Uncharacterized protein (IQGAP2) in Cavia porcellus

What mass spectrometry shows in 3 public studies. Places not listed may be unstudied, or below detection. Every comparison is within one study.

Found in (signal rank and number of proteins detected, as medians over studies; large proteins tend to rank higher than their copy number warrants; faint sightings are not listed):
- choroid — rank 76 of 6700 (1 study)
- sclera — rank 270 of 6100 (1 study)
- retina — rank 980 of 6600 (1 study)
- cochlea — rank 640 of 1300 (1 study)

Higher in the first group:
- aortic constriction plus isoproterenol heart failure vs sham control, in left ventricle free wall of guinea pig hearts: 1.6x (n=4)